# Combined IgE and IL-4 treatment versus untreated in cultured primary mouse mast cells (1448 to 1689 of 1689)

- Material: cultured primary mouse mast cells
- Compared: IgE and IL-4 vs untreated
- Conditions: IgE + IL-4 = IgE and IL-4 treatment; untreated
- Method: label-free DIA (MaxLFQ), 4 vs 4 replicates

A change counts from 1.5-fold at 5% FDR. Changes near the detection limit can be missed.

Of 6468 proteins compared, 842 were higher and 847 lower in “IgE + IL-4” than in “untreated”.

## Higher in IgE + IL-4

| gene | accession | description | fold | replicates agreeing |
| --- | --- | --- | --- | --- |
| Nedd4 | P46935 | E3 ubiquitin-protein ligase NEDD4 | 1.6× | 4/4 |
| Adcy3 | Q8VHH7 | Adenylate cyclase type 3 | 1.6× | 4/4 |
| Rsrc2 | A2RTL5 | Arginine/serine-rich coiled-coil protein 2 | 1.6× | 4/4 |
| Smap | Q9R0P4 | Small acidic protein | 1.6× | 4/4 |
| Mzt2 | Q9CQ25 | Mitotic-spindle organizing protein 2 | 1.6× | 4/4 |
| Snapin | Q9Z266 | SNARE-associated protein Snapin | 1.6× | 4/4 |
| Denr | Q9CQJ6 | Density-regulated protein | 1.6× | 4/4 |
| Ifi35 | Q9D8C4 | Interferon-induced 35 kDa protein homolog | 1.6× | 4/4 |
| Vamp4 | O70480 | Vesicle-associated membrane protein 4 | 1.6× | 4/4 |
| Atp6v1c1 | Q9Z1G3 | V-type proton ATPase subunit C 1 | 1.6× | 4/4 |
| Glul | P15105 | Glutamine synthetase | 1.6× | 4/4 |
| Mamdc4 | A2AJA7 | Apical endosomal glycoprotein | 1.6× | 4/4 |
| Ncam1 | P13595 | Neural cell adhesion molecule 1 | 1.6× | 4/4 |
| Znf410 | Q8BKX7 | Zinc finger protein 410 | 1.6× | 4/4 |
| Man2b1 | O09159 | Lysosomal alpha-mannosidase | 1.6× | 4/4 |
| Lgals3bp | Q07797 | Galectin-3-binding protein | 1.6× | 4/4 |
| Mfsd6 | Q8CBH5 | Major facilitator superfamily domain-containing protein 6 | 1.6× | 4/4 |
| Rps23 | P62267 | Small ribosomal subunit protein uS12 | 1.6× | 4/4 |
| Slc6a6 | O35316 | Sodium- and chloride-dependent taurine transporter | 1.6× | 4/4 |
| Vps72 | Q62481 | Vacuolar protein sorting-associated protein 72 homolog | 1.6× | 4/4 |
| Snx17 | Q8BVL3 | Sorting nexin-17 | 1.6× | 4/4 |
| Kiaa0513 | Q8R0A7 | Uncharacterized protein KIAA0513 | 1.6× | 4/4 |
| Scin | Q60604 | Scinderin | 1.6× | 4/4 |
| Crlf2 | Q8CII9 | Cytokine receptor-like factor 2 | 1.6× | 4/4 |
| Nipsnap3b | Q9CQE1 | Protein NipSnap homolog 3B | 1.6× | 4/4 |
| Mospd2 | Q9CWP6 | Motile sperm domain-containing protein 2 | 1.6× | 4/4 |
| Bag3 | Q9JLV1 | BAG family molecular chaperone regulator 3 | 1.6× | 4/4 |
| Rpl22 | P67984 | Large ribosomal subunit protein eL22 | 1.6× | 4/4 |
| Mbd2 | Q9Z2E1 | Methyl-CpG-binding domain protein 2 | 1.5× | 4/4 |
| Tmem87a | Q8BXN9 | Transmembrane protein 87A | 1.5× | 4/4 |
| Rab21 | P35282 | Ras-related protein Rab-21 | 1.5× | 4/4 |
| Nptn | P97300 | Neuroplastin | 1.5× | 4/4 |
| Ubl4a | P21126 | Ubiquitin-like protein 4A | 1.5× | 4/4 |
| Atp6v1d | P57746 | V-type proton ATPase subunit D | 1.5× | 4/4 |
| St13 | Q99L47 | Hsc70-interacting protein | 1.5× | 4/4 |
| Pdap1 | Q3UHX2 | 28 kDa heat- and acid-stable phosphoprotein | 1.5× | 4/4 |
| Vapa | Q9WV55 | Vesicle-associated membrane protein-associated protein A | 1.5× | 4/4 |
| Znf768 | Q8R0T2 | Zinc finger protein 768 | 1.5× | 3/3 |
| Cltb | Q6IRU5 | Clathrin light chain B | 1.5× | 4/4 |
| Apobec3 | Q99J72 | DNA dC->dU-editing enzyme APOBEC-3 | 1.5× | 2/2 |
| Psma1 | Q9R1P4 | Proteasome subunit alpha type-1 | 1.5× | 4/4 |
| Nt5c | Q9JM14 | 5'(3')-deoxyribonucleotidase, cytosolic type | 1.5× | 4/4 |
| Mapre3 | Q6PER3 | Microtubule-associated protein RP/EB family member 3 | 1.5× | 4/4 |
| Ddx19b | Q8BZY3 | RNA helicase | 1.5× | 3/3 |
| Sf3b5 | Q923D4 | Splicing factor 3B subunit 5 | 1.5× | 4/4 |
| Zdhhc20 | Q5Y5T1 | Palmitoyltransferase ZDHHC20 | 1.5× | 4/4 |
| Tfam | P40630 | Transcription factor A, mitochondrial | 1.5× | 4/4 |
| Ckb | Q04447 | Creatine kinase B-type | 1.5× | 4/4 |
| Slain2 | Q8CI08 | SLAIN motif-containing protein 2 | 1.5× | 4/4 |
| Atp1b3 | P97370 | Sodium/potassium-transporting ATPase subunit beta-3 | 1.5× | 4/4 |
| Pip4p2 | Q9CZX7 | Type 2 phosphatidylinositol 4,5-bisphosphate 4-phosphatase | 1.5× | 4/4 |
| Cd200r1 | Q9ES57 | Cell surface glycoprotein CD200 receptor 1 | 1.5× | 4/4 |
| Sgms2 | Q9D4B1 | Phosphatidylcholine:ceramide cholinephosphotransferase 2 | 1.5× | 4/4 |
| Napg | Q9CWZ7 | Gamma-soluble NSF attachment protein | 1.5× | 4/4 |
| Atrn | Q9WU60 | Attractin | 1.5× | 4/4 |
| Itgb1 | P09055 | Integrin beta-1 | 1.5× | 4/4 |
| Mov10 | P23249 | Putative helicase MOV-10 | 1.5× | 4/4 |
| Tsr2 | Q8C8T8 | Pre-rRNA-processing protein TSR2 homolog | 1.5× | 4/4 |
| Irag2 | Q60664 | Inositol 1,4,5-triphosphate receptor associated 2 | 1.5× | 4/4 |
| Pfdn1 | Q9CWM4 | Prefoldin subunit 1 | 1.5× | 4/4 |
| Micall1 | Q8BGT6 | MICAL-like protein 1 | 1.5× | 4/4 |
| Gpsm3 | Q3U1Z5 | G-protein-signaling modulator 3 | 1.5× | 4/4 |
| Dynlrb1 | P62627 | Dynein light chain roadblock-type 1 | 1.5× | 4/4 |
| Erp29 | P57759 | Endoplasmic reticulum resident protein 29 | 1.5× | 4/4 |
| Abi1 | Q8CBW3 | Abl interactor 1 | 1.5× | 4/4 |
| Mien1 | Q9CQ86 | Migration and invasion enhancer 1 | 1.5× | 4/4 |
| Natd1 | Q9DBW3 | Protein NATD1 | 1.5× | 4/4 |
| Rpl35a | O55142 | Large ribosomal subunit protein eL33 | 1.5× | 4/4 |
| Suox | Q8R086 | Sulfite oxidase, mitochondrial | 1.5× | 4/4 |
| St3gal4 | Q91Y74 | CMP-N-acetylneuraminate-beta-galactosamide-alpha-2,3-sialyltransferase 4 | 1.5× | 4/4 |
| Kxd1 | Q80XH1 | KxDL motif-containing protein 1 | 1.5× | 4/4 |
| Snrpa | Q62189 | U1 small nuclear ribonucleoprotein A | 1.5× | 4/4 |
| Bid | P70444 | BH3-interacting domain death agonist | 1.5× | 4/4 |
| Uqcc2 | Q9CQY6 | Ubiquinol-cytochrome c reductase complex assembly factor 2 | 1.5× | 4/4 |
| Dnase2 | P56542 | Deoxyribonuclease-2-alpha | 1.5× | 4/4 |
| Bag1 | Q60739 | BAG family molecular chaperone regulator 1 | 1.5× | 4/4 |
| Fam120c | Q8C3F2 | Constitutive coactivator of PPAR-gamma-like protein 2 | 1.5× | 4/4 |
| Tmf1 | B9EKI3 | TATA element modulatory factor | 1.5× | 4/4 |
| Gpatch1 | Q9DBM1 | G patch domain-containing protein 1 | 1.5× | 4/4 |
| Mgmt | P26187 | Methylated-DNA--protein-cysteine methyltransferase | 1.5× | 4/4 |
| Irf9 | Q61179 | Interferon regulatory factor 9 | 1.5× | 4/4 |
| Mrpl19 | Q9D338 | Large ribosomal subunit protein bL19m | 1.5× | 4/4 |
| Ndufs4 | Q9CXZ1 | NADH dehydrogenase [ubiquinone] iron-sulfur protein 4, mitochondrial | 1.5× | 4/4 |
| Nrbf2 | Q8VCQ3 | Nuclear receptor-binding factor 2 | 1.5× | 4/4 |
| Glo1 | Q9CPU0 | Lactoylglutathione lyase | 1.5× | 4/4 |
| Cd9 | P40240 | CD9 antigen | 1.5× | 4/4 |
| Bsdc1 | Q80Y55 | BSD domain-containing protein 1 | 1.5× | 4/4 |
| Tusc2 | Q9WVF8 | Tumor suppressor candidate 2 | 1.5× | 4/4 |
| Srsf2 | Q62093 | Serine/arginine-rich splicing factor 2 | 1.5× | 4/4 |
| Clns1a | Q61189 | Methylosome subunit pICln | 1.5× | 4/4 |
| Dbn1 | Q9QXS6 | Drebrin | 1.5× | 4/4 |
| Pitpnm2 | Q6ZPQ6 | Membrane-associated phosphatidylinositol transfer protein 2 | 1.5× | 4/4 |
| Grb2 | Q60631 | Growth factor receptor-bound protein 2 | 1.5× | 4/4 |
| Sap30bp | Q02614 | SAP30-binding protein | 1.5× | 4/4 |
| Cr1l | Q64735 | Complement component receptor 1-like protein | 1.5× | 4/4 |
| Psmb8 | P28063 | Proteasome subunit beta type-8 | 1.5× | 4/4 |
| Cdh12 | Q5RJH3 | Cadherin-12 | 1.5× | 2/2 |
| Scp2 | P32020 | Sterol carrier protein 2 | 1.5× | 4/4 |
| Rps10 | P63325 | Small ribosomal subunit protein eS10 | 1.5× | 4/4 |
| Prkx | Q922R0 | cAMP-dependent protein kinase catalytic subunit PRKX | 1.5× | 4/4 |
| Sec61b | Q9CQS8 | Protein transport protein Sec61 subunit beta | 1.5× | 4/4 |
| Rpl8 | P62918 | Large ribosomal subunit protein uL2 | 1.5× | 4/4 |
| Serpini1 | O35684 | Neuroserpin | 1.5× | 4/4 |
| Il17ra | Q60943 | Interleukin-17 receptor A | 1.5× | 4/4 |
| Epb41l2 | O70318 | Band 4.1-like protein 2 | 1.5× | 4/4 |
| Usp8 | Q80U87 | Ubiquitin carboxyl-terminal hydrolase 8 | 1.5× | 4/4 |
| Crip1 | P63254 | Cysteine-rich protein 1 | 1.5× | 4/4 |
| Grhpr | Q91Z53 | Glyoxylate reductase/hydroxypyruvate reductase | 1.5× | 4/4 |
| Prrc2a | Q7TSC1 | Protein PRRC2A | 1.5× | 4/4 |
| Rpl17 | Q9CPR4 | Large ribosomal subunit protein uL22 | 1.5× | 4/4 |
| Elac1 | Q8VEB6 | Zinc phosphodiesterase ELAC protein 1 | 1.5× | 4/4 |
| Nme1 | P15532 | Nucleoside diphosphate kinase A | 1.5× | 4/4 |
| Sema4d | O09126 | Semaphorin-4D | 1.5× | 4/4 |
| Rab19 | P35294 | Ras-related protein Rab-19 | 1.5× | 4/4 |
| Abcc4 | E9Q236 | ATP-binding cassette sub-family C member 4 | 1.5× | 4/4 |
| Ostm1 | Q8BGT0 | Osteopetrosis-associated transmembrane protein 1 | 1.5× | 4/4 |
| Sirt5 | Q8K2C6 | NAD-dependent protein deacylase sirtuin-5, mitochondrial | 1.5× | 4/4 |
| Atp5me | Q06185 | ATP synthase F(0) complex subunit e, mitochondrial | 1.5× | 4/4 |
| Snrnp70 | Q62376 | U1 small nuclear ribonucleoprotein 70 kDa | 1.5× | 4/4 |
| Abca2 | P41234 | ATP-binding cassette sub-family A member 2 | 1.5× | 4/4 |
| Cd44 | P15379 | CD44 antigen | 1.5× | 4/4 |
| Akt1s1 | Q9D1F4 | Proline-rich AKT1 substrate 1 | 1.5× | 4/4 |
| Fkbp3 | Q62446 | Peptidyl-prolyl cis-trans isomerase FKBP3 | 1.5× | 4/4 |
| Pmm1 | O35621 | Phosphomannomutase 1 | 1.5× | 4/4 |
| Rnf114 | Q9ET26 | E3 ubiquitin-protein ligase RNF114 | 1.5× | 4/4 |
| Tollip | Q9QZ06 | Toll-interacting protein | 1.5× | 4/4 |
| Mrpl17 | Q9D8P4 | Large ribosomal subunit protein bL17m | 1.5× | 4/4 |

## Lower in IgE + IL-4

| symbol | protein id | description | fold | replicates agreeing |
| --- | --- | --- | --- | --- |
| Prkg1 | P0C605 | cGMP-dependent protein kinase 1 | 1.6× | 4/4 |
| Ccar2 | Q8VDP4 | Cell cycle and apoptosis regulator protein 2 | 1.6× | 4/4 |
| Xiap | Q60989 | E3 ubiquitin-protein ligase XIAP | 1.6× | 4/4 |
| Eri1 | Q7TMF2 | 3'-5' exoribonuclease 1 | 1.6× | 4/4 |
| Ppfibp1 | Q8C8U0 | Liprin-beta-1 | 1.6× | 4/4 |
| Tent2 | Q91YI6 | Poly(A) RNA polymerase GLD2 | 1.6× | 3/3 |
| C1galt1 | Q9JJ06 | Glycoprotein-N-acetylgalactosamine 3-beta-galactosyltransferase 1 | 1.5× | 3/3 |
| Ttc13 | A0A1L1SSC7 | Tetratricopeptide repeat domain 13 | 1.5× | 4/4 |
| Nop9 | Q8BMC4 | Nucleolar protein 9 | 1.5× | 4/4 |
| Pcca | Q91ZA3 | Propionyl-CoA carboxylase alpha chain, mitochondrial | 1.5× | 4/4 |
| Pmpca | Q9DC61 | Mitochondrial-processing peptidase subunit alpha | 1.5× | 4/4 |
| Armc6 | Q8BNU0 | Armadillo repeat-containing protein 6 | 1.5× | 4/4 |
| Ethe1 | Q9DCM0 | Persulfide dioxygenase ETHE1, mitochondrial | 1.5× | 4/4 |
| Alad | P10518 | Delta-aminolevulinic acid dehydratase | 1.5× | 4/4 |
| Copg2 | Q9QXK3 | Coatomer subunit gamma-2 | 1.5× | 4/4 |
| Stk11ip | Q3TAA7 | Serine/threonine-protein kinase 11-interacting protein | 1.5× | 4/4 |
| Cep250 | Q60952 | Centrosome-associated protein CEP250 | 1.5× | 4/4 |
| Smarcd2 | Q99JR8 | SWI/SNF-related matrix-associated actin-dependent regulator of chromatin subfamily D member 2 | 1.5× | 4/4 |
| Mrto4 | Q9D0I8 | mRNA turnover protein 4 homolog | 1.5× | 4/4 |
| Runx3 | Q64131 | Runt-related transcription factor 3 | 1.5× | 4/4 |
| Icmt | Q9EQK7 | Protein-S-isoprenylcysteine O-methyltransferase | 1.5× | 2/2 |
| Q8C5K5 | Q8C5K5 | Uncharacterized protein CXorf38 homolog | 1.5× | 4/4 |
| Cdc40 | Q9DC48 | Pre-mRNA-processing factor 17 | 1.5× | 4/4 |
| H3f3a | F8WI35 | Histone H3 | 1.5× | 4/4 |
| Fgd3 | O88842 | FYVE, RhoGEF and PH domain-containing protein 3 | 1.5× | 4/4 |
| Usp7 | Q6A4J8 | Ubiquitin carboxyl-terminal hydrolase 7 | 1.5× | 4/4 |
| Hnrnpm | Q9D0E1 | Heterogeneous nuclear ribonucleoprotein M | 1.5× | 4/4 |
| Crocc | Q8CJ40 | Rootletin | 1.5× | 4/4 |
| Prpf4 | Q9DAW6 | U4/U6 small nuclear ribonucleoprotein Prp4 | 1.5× | 4/4 |
| Col5a3 | Q9JLI2 | Collagen type V alpha 3 chain | 1.5× | 3/3 |
| Pck2 | Q8BH04 | Phosphoenolpyruvate carboxykinase [GTP], mitochondrial | 1.5× | 4/4 |
| Mms19 | Q9D071 | MMS19 nucleotide excision repair protein homolog | 1.5× | 4/4 |
| Ctdspl2 | Q8BG15 | CTD small phosphatase-like protein 2 | 1.5× | 4/4 |
| Phf14 | Q9D4H9 | PHD finger protein 14 | 1.5× | 4/4 |
| Pmpcb | Q9CXT8 | Mitochondrial-processing peptidase subunit beta | 1.5× | 4/4 |
| Crybg3 | A0A338P6N4 | Beta/gamma crystallin domain-containing protein 3 | 1.5× | 4/4 |
| Mcu | Q3UMR5 | Calcium uniporter protein, mitochondrial | 1.5× | 4/4 |
| Paxbp1 | P58501 | PAX3- and PAX7-binding protein 1 | 1.5× | 4/4 |
| Lrrc41 | Q8K1C9 | Leucine-rich repeat-containing protein 41 | 1.5× | 4/4 |
| Mrps22 | Q9CXW2 | Small ribosomal subunit protein mS22 | 1.5× | 4/4 |
| Bysl | O54825 | Bystin | 1.5× | 4/4 |
| Rdh13 | Q8CEE7 | Retinol dehydrogenase 13 | 1.5× | 4/4 |
| Eif2b5 | Q8CHW4 | Translation initiation factor eIF2B subunit epsilon | 1.5× | 4/4 |
| Gfod1 | Q3UHD2 | Glucose-fructose oxidoreductase domain-containing protein 1 | 1.5× | 4/4 |
| Cpsf4 | Q8BQZ5 | Cleavage and polyadenylation specificity factor subunit 4 | 1.5× | 4/4 |
| Scfd1 | Q8BRF7 | Sec1 family domain-containing protein 1 | 1.5× | 4/4 |
| Srr | Q9QZX7 | Serine racemase | 1.5× | 4/4 |
| Pank1 | Q8K4K6 | Pantothenate kinase 1 | 1.5× | 4/4 |
| Mrpl9 | Q99N94 | Large ribosomal subunit protein bL9m | 1.5× | 4/4 |
| Eci2 | Q9WUR2 | Enoyl-CoA delta isomerase 2 | 1.5× | 4/4 |
| Cstf3 | Q99LI7 | Cleavage stimulation factor subunit 3 | 1.5× | 4/4 |
| Pigk | Q9CXY9 | GPI-anchor transamidase | 1.5× | 4/4 |
| Ssh3 | Q8K330 | Protein phosphatase Slingshot homolog 3 | 1.5× | 4/4 |
| Kmt2a | P55200 | Histone-lysine N-methyltransferase 2A | 1.5× | 4/4 |
| Uba6 | Q8C7R4 | Ubiquitin-like modifier-activating enzyme 6 | 1.5× | 4/4 |
| Rbm15 | Q0VBL3 | RNA-binding protein 15 | 1.5× | 4/4 |
| Cpt2 | P52825 | Carnitine O-palmitoyltransferase 2, mitochondrial | 1.5× | 4/4 |
| Ints7 | Q7TQK1 | Integrator complex subunit 7 | 1.5× | 4/4 |
| Ddx46 | Q569Z5 | Probable ATP-dependent RNA helicase DDX46 | 1.5× | 4/4 |
| Tufm | Q8BFR5 | Elongation factor Tu, mitochondrial | 1.5× | 4/4 |
| Yrdc | Q3U5F4 | Threonylcarbamoyl-AMP synthase | 1.5× | 4/4 |
| Snx32 | Q80ZJ7 | Sorting nexin-32 | 1.5× | 4/4 |
| Atad3a | Q925I1 | ATPase family AAA domain-containing protein 3A | 1.5× | 4/4 |
| Hectd3 | Q3U487 | E3 ubiquitin-protein ligase HECTD3 | 1.5× | 4/4 |
| Syn1 | O88935 | Synapsin-1 | 1.5× | 4/4 |
| Mrpl22 | Q8BU88 | Large ribosomal subunit protein uL22m | 1.5× | 4/4 |
| Ppp4r1 | Q8K2V1 | Serine/threonine-protein phosphatase 4 regulatory subunit 1 | 1.5× | 4/4 |
| Hirip3 | Q8BLH7 | HIRA-interacting protein 3 | 1.5× | 4/4 |
| Eif3k | Q9DBZ5 | Eukaryotic translation initiation factor 3 subunit K | 1.5× | 4/4 |
| Cdc123 | Q8CII2 | Translation initiation factor eIF2 assembly protein | 1.5× | 4/4 |
| Tgs1 | Q923W1 | Trimethylguanosine synthase | 1.5× | 4/4 |
| Eftud2 | O08810 | 116 kDa U5 small nuclear ribonucleoprotein component | 1.5× | 4/4 |
| Usp47 | Q8BY87 | Ubiquitin carboxyl-terminal hydrolase 47 | 1.5× | 4/4 |
| Zfp217 | Q3U0X6 | Zinc finger protein 217 | 1.5× | 4/4 |
| Micu1 | Q8VCX5 | Calcium uptake protein 1, mitochondrial | 1.5× | 4/4 |
| Oxa1l | Q8BGA9 | Mitochondrial inner membrane protein OXA1L | 1.5× | 3/3 |
| Exosc7 | Q9D0M0 | Exosome complex exonuclease RRP42 | 1.5× | 4/4 |
| Opa1 | P58281 | Dynamin-like GTPase OPA1, mitochondrial | 1.5× | 4/4 |
| Tars3 | Q8BLY2 | Threonine--tRNA ligase 2, cytoplasmic | 1.5× | 4/4 |
| Nnt | Q61941 | NAD(P) transhydrogenase, mitochondrial | 1.5× | 3/3 |
| Thoc2 | B1AZI6 | THO complex subunit 2 | 1.5× | 4/4 |
| Eif6 | O55135 | Eukaryotic translation initiation factor 6 | 1.5× | 4/4 |
| Ppan | Q91YU8 | Suppressor of SWI4 1 homolog | 1.5× | 4/4 |
| Ndufs2 | Q91WD5 | NADH dehydrogenase [ubiquinone] iron-sulfur protein 2, mitochondrial | 1.5× | 4/4 |
| Mfn1 | Q811U4 | Mitofusin-1 | 1.5× | 4/4 |
| Idh2 | P54071 | Isocitrate dehydrogenase [NADP], mitochondrial | 1.5× | 4/4 |
| Trmt1 | Q3TX08 | tRNA (guanine(26)-N(2))-dimethyltransferase | 1.5× | 4/4 |
| L3mbtl3 | Q8BLB7 | Lethal(3)malignant brain tumor-like protein 3 | 1.5× | 4/4 |
| Dlat | Q8BMF4 | Dihydrolipoyllysine-residue acetyltransferase component of pyruvate dehydrogenase complex, mitochondrial | 1.5× | 4/4 |
| Tamm41 | Q3TUH1 | Phosphatidate cytidylyltransferase, mitochondrial | 1.5× | 4/4 |
| Cep55 | Q8BT07 | Centrosomal protein of 55 kDa | 1.5× | 4/4 |
| Raly | Q64012 | RNA-binding protein Raly | 1.5× | 4/4 |
| Telo2 | Q9DC40 | Telomere length regulation protein TEL2 homolog | 1.5× | 4/4 |
| Smc4 | Q8CG47 | Structural maintenance of chromosomes protein 4 | 1.5× | 4/4 |
| Ptgr3 | Q8BGC4 | Prostaglandin reductase-3 | 1.5× | 4/4 |
| Kdm4c | Q8VCD7 | Lysine-specific demethylase 4C | 1.5× | 4/4 |
| Nup35 | Q8R4R6 | Nucleoporin NUP35 | 1.5× | 4/4 |
| Ssrp1 | Q08943 | FACT complex subunit SSRP1 | 1.5× | 4/4 |
| Gps1 | Q99LD4 | COP9 signalosome complex subunit 1 | 1.5× | 4/4 |
| Pom121 | Q8K3Z9 | Nuclear envelope pore membrane protein POM 121 | 1.5× | 4/4 |
| Blm | O88700 | RecQ-like DNA helicase BLM | 1.5× | 4/4 |
| Zfp947 | Q8BIQ6 | Predicted gene, EG210853 | 1.5× | 4/4 |
| Ddx47 | Q9CWX9 | Probable ATP-dependent RNA helicase DDX47 | 1.5× | 4/4 |
| Pibf1 | E9Q6K3 | Progesterone immunomodulatory-binding factor 1 | 1.5× | 4/4 |
| Srxn1 | Q9D975 | Sulfiredoxin-1 | 1.5× | 4/4 |
| Pdk3 | Q922H2 | [Pyruvate dehydrogenase (acetyl-transferring)] kinase isozyme 3, mitochondrial | 1.5× | 4/4 |
| Ska3 | Q8C263 | SKA complex subunit 3 | 1.5× | 3/3 |
| Ythdc1 | E9Q5K9 | YTH domain-containing protein 1 | 1.5× | 4/4 |
| Fads2 | Q9Z0R9 | Acyl-CoA 6-desaturase | 1.5× | 4/4 |
| Zmym2 | Q9CU65 | Zinc finger MYM-type protein 2 | 1.5× | 4/4 |
| Hars2 | Q99KK9 | Histidine--tRNA ligase, mitochondrial | 1.5× | 4/4 |
| Polr3c | Q9D483 | DNA-directed RNA polymerase III subunit RPC3 | 1.5× | 4/4 |
| Fam241a | Q9CZL2 | Uncharacterized protein FAM241A | 1.5× | 4/4 |
| Srek1 | Q8BZX4 | Splicing regulatory glutamine/lysine-rich protein 1 | 1.5× | 4/4 |
| Hadha | Q8BMS1 | Trifunctional enzyme subunit alpha, mitochondrial | 1.5× | 4/4 |